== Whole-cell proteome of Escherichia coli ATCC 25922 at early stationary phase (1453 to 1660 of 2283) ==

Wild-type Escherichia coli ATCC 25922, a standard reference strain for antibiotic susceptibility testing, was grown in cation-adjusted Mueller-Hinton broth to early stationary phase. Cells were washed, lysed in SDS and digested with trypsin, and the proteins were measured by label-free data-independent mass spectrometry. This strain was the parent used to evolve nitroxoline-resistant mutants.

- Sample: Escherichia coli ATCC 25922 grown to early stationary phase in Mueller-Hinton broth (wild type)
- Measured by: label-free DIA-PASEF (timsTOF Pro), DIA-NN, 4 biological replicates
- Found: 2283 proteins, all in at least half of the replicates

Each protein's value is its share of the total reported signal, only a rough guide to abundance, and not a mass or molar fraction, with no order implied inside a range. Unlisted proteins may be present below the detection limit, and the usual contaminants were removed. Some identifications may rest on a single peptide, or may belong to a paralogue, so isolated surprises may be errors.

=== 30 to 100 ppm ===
gene name,protein name
acpS,Holo-[acyl-carrier-protein] synthase
agaB,N-acetylgalactosamine-specific phosphotransferase enzyme IIB component 1
agaR,Putative aga operon transcriptional repressor
amiA,N-acetylmuramoyl-L-alanine amidase AmiA
amiC,N-acetylmuramoyl-L-alanine amidase AmiC
ampD,"1,6-anhydro-N-acetylmuramyl-L-alanine amidase AmpD"
arcB,Aerobic respiration control sensor protein ArcB
argP,HTH-type transcriptional regulator ArgP
argR,Arginine repressor
artQ,Arginine ABC transporter permease protein ArtQ
baeR,Transcriptional regulatory protein BaeR
bioA,Adenosylmethionine-8-amino-7-oxononanoate aminotransferase
borD,Prophage lipoprotein Bor homolog
btuR,Corrinoid adenosyltransferase
cadC,Transcriptional activator CadC
caiA,Crotonobetainyl-CoA reductase
ccmF,Cytochrome c-type biogenesis protein CcmF
cdd,Cytidine deaminase
cecR,HTH-type transcriptional dual regulator CecR
citD,Citrate lyase acyl carrier protein
clcA,H(+)/Cl(-) exchange transporter ClcA
cnu,OriC-binding nucleoid-associated protein
csrD,RNase E specificity factor CsrD
cyaY,Iron-sulfur cluster assembly protein CyaY
cysM,Cysteine synthase B
cysZ,Sulfate transporter CysZ
deaD,ATP-dependent RNA helicase DeaD
dgkA,Diacylglycerol kinase
djlA,Co-chaperone protein DjlA
dnaB,Replicative DNA helicase DnaB
dnaE,DNA polymerase III subunit alpha
dnaX,DNA polymerase III subunit tau
dsbE,Thiol:disulfide interchange protein DsbE
dxr,1-deoxy-D-xylulose 5-phosphate reductoisomerase
edd,Phosphogluconate dehydratase
efeU,Putative inactive ferrous iron permease EfeU
emtA,Endo-type membrane-bound lytic murein transglycosylase A
envZ,Sensor histidine kinase EnvZ
evgS,Sensor protein EvgS
fadB,Fatty acid oxidation complex subunit alpha
fadD,Long-chain-fatty-acid--CoA ligase
fadJ,Fatty acid oxidation complex subunit alpha
fetA,Probable iron export ATP-binding protein FetA
fhuC,Iron(3+)-hydroxamate import ATP-binding protein FhuC
fiu,Catecholate siderophore receptor Fiu
flgM,Negative regulator of flagellin synthesis
ftsK,DNA translocase FtsK
ftsL,Cell division protein FtsL
ftsQ,Cell division protein FtsQ
galR,HTH-type transcriptional regulator GalR
gcd,Quinoprotein glucose dehydrogenase
ggaR,HTH-type transcriptional regulator GgaR
glnD,Bifunctional uridylyltransferase/uridylyl-removing enzyme
gloB,Hydroxyacylglutathione hydrolase GloB
glpA,Anaerobic glycerol-3-phosphate dehydrogenase subunit A
glpB,Anaerobic glycerol-3-phosphate dehydrogenase subunit B
gltP,Proton/glutamate-aspartate symporter
gpmB,Probable phosphoglycerate mutase GpmB
greB,Transcription elongation factor GreB
hdfR,HTH-type transcriptional regulator HdfR
hemA,Glutamyl-tRNA reductase
hemG,Protoporphyrinogen IX dehydrogenase [quinone]
hemN,Oxygen-independent coproporphyrinogen III oxidase
hisH,Imidazole glycerol phosphate synthase subunit HisH
hrpA,ATP-dependent RNA helicase HrpA
hslJ,Heat shock protein HslJ
hycC,Formate hydrogenlyase subunit 3
ibpB,Small heat shock protein IbpB
ilvB,Acetolactate synthase isozyme 1 large subunit
iscX,Protein IscX
ispU,"Ditrans,polycis-undecaprenyl-diphosphate synthase ((2E,6E)-farnesyl-diphosphate specific)"
kdsC,3-deoxy-D-manno-octulosonate 8-phosphate phosphatase KdsC
kduD,2-dehydro-3-deoxy-D-gluconate 5-dehydrogenase
lacI,Lactose operon repressor
lapB,Lipopolysaccharide assembly protein B
letB,Lipophilic envelope-spanning tunnel protein B
lgt,Phosphatidylglycerol--prolipoprotein diacylglyceryl transferase
lldR,Putative L-lactate dehydrogenase operon regulatory protein
lnt,Apolipoprotein N-acyltransferase
lolE,Lipoprotein-releasing system transmembrane protein LolE
lptC,Lipopolysaccharide export system protein LptC
lpxM,Lipid A biosynthesis myristoyltransferase
malT,HTH-type transcriptional regulator MalT
metB,Cystathionine gamma-synthase
metE,5-methyltetrahydropteroyltriglutamate--homocysteine methyltransferase
miaA,tRNA dimethylallyltransferase
mlaF,Intermembrane phospholipid transport system ATP-binding protein MlaF
modF,ABC transporter ATP-binding protein ModF
mreC,Cell shape-determining protein MreC
mscK,Mechanosensitive channel MscK
mtgA,Biosynthetic peptidoglycan transglycosylase
mutM,Formamidopyrimidine-DNA glycosylase
nagZ,Beta-hexosaminidase
nanR,HTH-type transcriptional repressor NanR
narX,Nitrate/nitrite sensor protein NarX
nhaA,Na(+)/H(+) antiporter NhaA
nrdG,Anaerobic ribonucleoside-triphosphate reductase-activating protein
nudE,ADP compounds hydrolase NudE
nudL,Uncharacterized Nudix hydrolase NudL
oppD,Oligopeptide transport ATP-binding protein OppD
otnI,2-oxo-tetronate isomerase
otnK,3-oxo-tetronate kinase
paeA,Polyamine export protein
panE,2-dehydropantoate 2-reductase
panZ,PanD regulatory factor
parE,DNA topoisomerase 4 subunit B
pdeK,Probable cyclic di-GMP phosphodiesterase PdeK
pdeN,Probable cyclic di-GMP phosphodiesterase PdeN
potF,Putrescine-binding periplasmic protein PotF
ppiC,Peptidyl-prolyl cis-trans isomerase C
pqqL,Probable zinc protease PqqL
preA,NAD-dependent dihydropyrimidine dehydrogenase subunit PreA
prlF,Antitoxin PrlF
pspF,Psp operon transcriptional activator
purK,N5-carboxyaminoimidazole ribonucleotide synthase
ravA,Regulatory ATPase RavA
rbbA,Ribosome-associated ATPase
rbn,Ribonuclease BN
rbsR,Ribose operon repressor
recB,RecBCD enzyme subunit RecB
recD,RecBCD enzyme subunit RecD
recF,DNA replication and repair protein RecF
rep,ATP-dependent DNA helicase Rep
rffG,"dTDP-glucose 4,6-dehydratase 2"
rffH,Glucose-1-phosphate thymidylyltransferase 2
rimL,Ribosomal-protein-serine acetyltransferase
rluE,Ribosomal large subunit pseudouridine synthase E
rnhA,Ribonuclease HI
rnt,Ribonuclease T
rpoN,RNA polymerase sigma-54 factor
rsfS,Ribosomal silencing factor RsfS
rsxC,Ion-translocating oxidoreductase complex subunit C
ruvB,Holliday junction branch migration complex subunit RuvB
sanA,Protein SanA
sapF,Putrescine export system ATP-binding protein SapF
slmA,Nucleoid occlusion factor SlmA
sohB,Probable protease SohB
solA,N-methyl-L-tryptophan oxidase
spoT,Bifunctional (p)ppGpp synthase/hydrolase SpoT
surE,5'/3'-nucleotidase SurE
tag,DNA-3-methyladenine glycosylase 1
talA,Transaldolase A
tatB,Sec-independent protein translocase protein TatB
tdcA,HTH-type transcriptional regulator TdcA
tesA,Thioesterase 1/protease 1/lysophospholipase L1
thiQ,Thiamine import ATP-binding protein ThiQ
thpR,"RNA 2',3'-cyclic phosphodiesterase"
treR,HTH-type transcriptional regulator TreR
trhP,tRNA hydroxylation protein P
trmH,tRNA (guanosine(18)-2'-O)-methyltransferase
tsaC,Threonylcarbamoyl-AMP synthase
tsr,Methyl-accepting chemotaxis protein I
ttcA,tRNA-cytidine(32) 2-sulfurtransferase
tusE,Sulfurtransferase TusE
ubiJ,Ubiquinone biosynthesis accessory factor UbiJ
uppP,Undecaprenyl-diphosphatase
uxaA,Altronate dehydratase
vsr,DNA mismatch endonuclease Vsr
waaA,3-deoxy-D-manno-octulosonic acid transferase
wecB,UDP-N-acetylglucosamine 2-epimerase
xseB,Exodeoxyribonuclease 7 small subunit
yaeQ,Uncharacterized protein YaeQ
yafD,UPF0294 protein YafD
yafJ,Putative glutamine amidotransferase YafJ
yafS,Uncharacterized protein YafS
yaiL,Uncharacterized protein YaiL
yajR,Inner membrane transport protein YajR
ybbO,Uncharacterized oxidoreductase YbbO
ybdF,Uncharacterized protein YbdF
ybfF,Esterase YbfF
ycbB,"Probable L,D-transpeptidase YcbB"
yccJ,Uncharacterized protein YccJ
yceF,7-methyl-GTP pyrophosphatase
ycgR,Flagellar brake protein YcgR
yciT,Uncharacterized HTH-type transcriptional regulator YciT
ycjW,Uncharacterized HTH-type transcriptional regulator YcjW
ydiH,Uncharacterized protein YdiH
yebE,Inner membrane protein YebE
yebY,Uncharacterized protein YebY
yecJ,Uncharacterized protein YecJ
yecM,Protein YecM
yedF,Putative sulfur carrier protein YedF
yefM,Antitoxin YefM
yeiG,S-formylglutathione hydrolase YeiG
yfaZ,Outer membrane protein YfaZ
yfbS,Uncharacterized transporter YfbS
yfcC,Putative basic amino acid antiporter YfcC
yggU,UPF0235 protein YggU
yghU,Disulfide-bond oxidoreductase YghU
yicN,Uncharacterized protein YicN
yidE,Putative transport protein YidE
yigA,Uncharacterized protein YigA
yigB,5-amino-6-(5-phospho-D-ribitylamino)uracil phosphatase YigB
yiiQ,Uncharacterized protein YiiQ
yjcH,Inner membrane protein YjcH
yjfP,Esterase YjfP
ynaI,Low conductance mechanosensitive channel YnaI
yneG,Uncharacterized protein YneG
ynfE,Putative dimethyl sulfoxide reductase chain YnfE
ynjB,Protein YnjB
ypfH,Esterase YpfH
yqaB,Fructose-1-phosphate phosphatase YqaB
yqhC,HTH-type transcriptional regulator YqhC
yrfF,Putative membrane protein IgaA homolog
zapD,Cell division protein ZapD
zapE,Cell division protein ZapE
zntB,Zinc transport protein ZntB
znuC,Zinc import ATP-binding protein ZnuC